== Mus musculus Elac1 (Zinc phosphodiesterase ELAC protein 1) ==

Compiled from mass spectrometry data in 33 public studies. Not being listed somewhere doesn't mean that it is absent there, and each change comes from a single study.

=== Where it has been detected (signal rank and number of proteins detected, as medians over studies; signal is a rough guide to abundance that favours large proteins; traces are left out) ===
  cortex: no. 2300 of 6700 (1 study)
  striatum: no. 2300 of 5800 (2 studies, 1900 to 2700)
  midbrain: no. 2400 of 5100 (1 study)
  nucleus accumbens: no. 3300 of 5400 (1 study)
  thalamus: no. 4300 of 8800 (1 study)
  hippocampus: no. 3900 of 6800 (8 studies, middle half 2300 to 4200)
  cerebral cortex: no. 3900 of 7000 (3 studies, 3400 to 4200)
  retina: no. 4200 of 7500 (2 studies, 4100 to 4200)
  pancreatic islets: no. 4500 of 8500 (2 studies, 4400 to 4600)
  brain: no. 4400 of 7400 (11 studies, middle half 3500 to 4700)
  glomeruli: no. 6600 of 9700 (1 study)

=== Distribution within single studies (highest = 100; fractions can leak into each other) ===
  tectum 100, striatum 94, hippocampus 62, frontal cortex 61, down to olfactory bulb 36

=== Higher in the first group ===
  brain of C57BL/6J mice | 4 weeks vs 1 week of age | 2.9-fold (n=9)
  cultured primary mouse mast cells | IgE and IL-4 vs untreated | 1.5-fold (n=4)
  sciatic nerve of C57BL/6J mice | 14-week-old vs 4-week-old females | 2.2-fold (n=3)

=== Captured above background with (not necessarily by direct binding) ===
  streptavidin pull-downs of TurboID-biotinylated proteins from hippocampus-cortex of adult C57BL/6J mice expressing TurboID in neurons after 5 days of biotin in drinking water | BIN1 isoform 1-TurboID vs cytosolic TurboID proximity labeling | 2.4-fold (n=9)